# Caenorhabditis elegans R53.4, Putative ATP synthase subunit f, mitochondrial

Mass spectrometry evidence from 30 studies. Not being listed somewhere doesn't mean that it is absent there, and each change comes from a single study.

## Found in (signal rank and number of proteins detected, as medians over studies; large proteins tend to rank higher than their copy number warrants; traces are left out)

  L4 larva; #200 of 3800 (2 studies, 190 to 200)
  gravid adult; #210 of 3400 (1 study)
  intestine; #210 of 2100 (1 study)
  whole body; #330 of 5100 (8 studies, middle half 290 to 480)
  larva; #270 of 3300 (1 study)
  dauer larva; #320 of 3100 (1 study)
  adult worm; #270 of 2100 (1 study)
  gonad; #370 of 2500 (1 study)
  whole organism; #480 of 4100 (6 studies, 240 to 940)
  whole animal; #700 of 4700 (4 studies, 380 to 1300)
  whole worm; #400 of 1400 (1 study)
  whole body (Caenorhabditis elegans with Salmonella enterica); #210 of 320 (1 study)
  germline; #470 of 720 (1 study)
  young adult; #1600 of 5200 (2 studies, 280 to 2900)

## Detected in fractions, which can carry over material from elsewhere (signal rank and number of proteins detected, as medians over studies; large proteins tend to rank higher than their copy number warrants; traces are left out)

  L4 larva, mitochondria; #210 of 5900 (1 study)
  whole animal, insoluble fraction; #360 of 3900 (1 study)
  whole-animal lysate, insoluble fraction; #330 of 2700 (1 study)
  whole animal, polysomes; #430 of 2900 (1 study)
  whole-animal lysate, soluble fraction; #680 of 4000 (1 study)

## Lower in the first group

  soluble fraction of lysate from non-synchronized hsp-17 deletion Caenorhabditis elegans heated at 37 °C; added Sip1 vs no added chaperone: 1.8-fold (n=4)
  whole adult C. elegans worms; day 5 vs day 1 of adulthood, wild type: 2.6-fold (n=4)
  whole adult C. elegans worms; day 15 vs day 1 of adulthood, wild type: 2.4-fold (n=4)
  whole 4-day-old adult Caenorhabditis elegans EG1285 unc-47p::GFP GABAergic reporter worms; 200 µg/mL silica nanoparticles vs water mock control: 1.5-fold (n=6)

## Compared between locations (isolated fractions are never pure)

  Caenorhabditis elegans; gonad vs intestine, single-worm tissue: 2.4-fold lower (n=6)
  Caenorhabditis elegans; gonad vs intestine, tissue pooled from five worms: 3.1-fold lower (n=4)